Hydroxypropionic acid

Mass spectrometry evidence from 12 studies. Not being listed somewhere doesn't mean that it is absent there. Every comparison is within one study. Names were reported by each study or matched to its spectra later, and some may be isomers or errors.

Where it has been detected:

• blood plasma (Homo sapiens) — 2 studies
• cultured cells (Eggerthella lenta) — 1 study
• cultured cells (Fusobacterium nucleatum) — 1 study
• blood serum (Homo sapiens) — 1 study
• feces (Homo sapiens) — 1 study
• rectal tumor (Homo sapiens) — 1 study
• HEK293T cells (Homo sapiens) — 1 study
• quadriceps muscle (Mus musculus) — 1 study
• heart ventricle (Mus musculus) — 1 study
• skeletal muscle (Mus musculus) — 1 study
• subcutaneous adipose tissue (Mus musculus) — 1 study
• feces (Mus musculus) — 1 study
• feces (Mus musculus with Limosilactobacillus reuteri) — 1 study

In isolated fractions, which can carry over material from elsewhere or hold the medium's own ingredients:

• cultured cells, culture medium (Eggerthella lenta) — 1 study

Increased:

• 48 h vs 6 h of growth in CHG medium, in anaerobic liquid cultures of Fusobacterium nucleatum (cells and medium): 1.9x (n=3)
• 48 h vs 6 h of growth in Mega medium, in anaerobic liquid cultures of Fusobacterium nucleatum (cells and medium): 3x (n=3)

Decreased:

• 24 h fasted vs fed, both saline-treated, in serum of adult male mice: 2.3x (n=4)
• 48 h vs 6 h of growth in CHG-R medium, in anaerobic liquid cultures of Eggerthella lenta (cells and medium): 1.7x (n=3)